Bnipl – Bcl-2/adenovirus E1B 19 kDa-interacting protein 2-like protein, Mus musculus

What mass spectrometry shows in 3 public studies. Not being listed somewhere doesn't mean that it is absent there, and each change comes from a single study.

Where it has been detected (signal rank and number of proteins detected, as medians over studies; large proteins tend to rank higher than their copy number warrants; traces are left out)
• stomach [#2500 of 7100 (1 study)]
• paw skin [#2600 of 6900 (2 studies, 1900 to 3400)]

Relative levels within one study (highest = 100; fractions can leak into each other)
• paw skin 100